Clostridioides difficile prdB (Proline reductase (Selenocysteine))

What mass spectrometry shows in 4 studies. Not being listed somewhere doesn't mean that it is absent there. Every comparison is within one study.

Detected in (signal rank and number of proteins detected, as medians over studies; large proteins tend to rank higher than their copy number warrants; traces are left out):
- cultured cells (Clostridioides difficile with Agathobacter rectalis) — no. 22 of 1700 (1 study)
- cultured cells — no. 70 of 1600 (3 studies, 41 to 100)
- spores — no. 610 of 1100 (1 study)

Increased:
- Clostridioides difficile 630 grown anaerobically in mGAM medium; co-culture with Agathobacter rectalis vs mono-culture: 2.3× (n=4)